## ugt-21 UDP-glucuronosyltransferase in Caenorhabditis elegans [A0A061AKV1]

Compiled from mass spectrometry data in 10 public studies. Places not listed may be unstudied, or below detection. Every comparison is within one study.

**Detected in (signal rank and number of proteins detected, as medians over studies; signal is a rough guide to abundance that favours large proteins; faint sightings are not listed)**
intestine: rank 1200 of 1800 (1 study)
whole organism: rank 2100 of 5200 (2 studies, 1400 to 2800)
young adult: rank 2500 of 5200 (2 studies, 1700 to 3400)
whole body: rank 2600 of 5000 (2 studies, 1900 to 3300)
whole animal: rank 2700 of 5500 (2 studies, 1600 to 3800)

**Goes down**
UV-B (60 mJ/cm2, 6 h) vs mock treatment, in whole L1 larvae of Caenorhabditis elegans (wild type N2): 3.1-fold (n=5)
UV-B (60 mJ/cm2, 6 h) vs mock treatment, in whole L1 larvae of Caenorhabditis elegans lin-52(n771) mutants: 3.2-fold (n=5)
day 5 vs day 1 of adulthood, wild type, in whole adult C. elegans worms: quantified only in WT day 1 (n=4)

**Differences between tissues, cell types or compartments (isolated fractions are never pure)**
gonad vs intestine, tissue pooled from five worms, in Caenorhabditis elegans: quantified only in intestine, 5 worms (n=4)